## Trypanosoma cruzi TCDM_07590, Eukaryotic translation initiation factor 3 subunit I

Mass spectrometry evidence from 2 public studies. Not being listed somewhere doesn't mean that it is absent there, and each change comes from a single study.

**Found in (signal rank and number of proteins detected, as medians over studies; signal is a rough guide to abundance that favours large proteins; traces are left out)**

• cultured cells [no. 530 of 3400 (2 studies, 330 to 740)]
• cultured cells (Trypanosoma cruzi with Rattus norvegicus) [no. 710 of 3100 (1 study)]

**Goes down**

• Trypanosoma cruzi Sylvio X10 metacyclic trypomastigotes purified from culture vs Trypanosoma cruzi Sylvio X10 epimastigotes from axenic culture | metacyclic trypomastigotes vs epimastigotes | 1.6× (n=4)
• Trypanosoma cruzi Sylvio X10 amastigotes purified from infected H9-C2 cardiomyocyte cultures vs Trypanosoma cruzi Sylvio X10 epimastigotes from axenic culture | amastigotes vs epimastigotes | 1.9× (n=4)